Prelid1, PRELI domain containing 1, Rattus norvegicus

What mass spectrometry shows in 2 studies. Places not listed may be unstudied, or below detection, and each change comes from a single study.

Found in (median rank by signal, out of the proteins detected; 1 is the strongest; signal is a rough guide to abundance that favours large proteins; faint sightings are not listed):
  INS-1E cells — rank 2800 of 10000 (1 study)
  frontal cortex — rank 4200 of 6700 (1 study)

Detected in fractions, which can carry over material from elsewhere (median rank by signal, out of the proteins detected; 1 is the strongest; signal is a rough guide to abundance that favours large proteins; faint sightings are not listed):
  INS-1E cells, membranes — rank 1000 of 9300 (1 study)
  INS-1E cells, nucleus — rank 2600 of 9300 (1 study)

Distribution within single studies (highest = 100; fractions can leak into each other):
  fractions of INS-1E cells: membranes 100, nucleus 32, whole 29

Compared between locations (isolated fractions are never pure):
  membrane fraction vs total lysate — Rattus norvegicus INS-1E cells — 2.8-fold higher (n=3)